IGSF10 – Immunoglobulin superfamily member 10 in Homo sapiens

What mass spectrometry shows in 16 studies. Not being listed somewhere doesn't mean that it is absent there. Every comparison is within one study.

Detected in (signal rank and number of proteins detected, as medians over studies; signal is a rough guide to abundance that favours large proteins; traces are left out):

* IMR-32 cells	rank 980 of 3200 (1 study)
* midbrain organoids	rank 1700 of 6300 (1 study)
* adrenal gland	rank 2200 of 6300 (1 study)
* oocytes	rank 1200 of 1900 (1 study)
* choroid plexus organoids	rank 2500 of 6300 (1 study)
* heart left ventricle	rank 1700 of 2500 (1 study)
* NT2-D1 cells	rank 2400 of 5000 (1 study)
* SH-SY5Y cells	rank 3800 of 6500 (2 studies, 2300 to 5300)
* Ewing sarcoma cells	rank 4600 of 7300 (1 study)
* COR-L24 cells	rank 5400 of 8500 (1 study)

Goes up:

* term vs second trimester gestation, in extracellular vesicles isolated from human amniotic fluid: 2.7-fold (n=6)
* reconditioning with whole blood vs decellularized, in tissue-engineered human veins: 1.9-fold (n=15)

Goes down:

* HSL siRNA knockdown vs control GFP siRNA, in conditioned medium of human adipocytes differentiated in culture from adipose-derived stem cells: 3.1-fold (n=8)
* 100 nM crenolanib vs DMSO control, in extracellular vesicles secreted by human MOLM-14 acute myeloid leukemia cells: 2.2-fold (n=3)
* 10 nM crenolanib plus 50 nM HPI-1 vs DMSO control, in extracellular vesicles secreted by human MOLM-14 acute myeloid leukemia cells: 2-fold (n=3)

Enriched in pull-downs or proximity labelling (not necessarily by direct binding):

* nanoparticle set A enrichment vs no nanoparticles, in human cerebrospinal fluid peptides in the flow-through of mixed-mode anion exchange glycopeptide enrichment: quantified only in Nanoparticle A (n=2)
* nanoparticle set B enrichment vs no nanoparticles, in human cerebrospinal fluid peptides in the flow-through of mixed-mode anion exchange glycopeptide enrichment: quantified only in Nanoparticle B (n=2)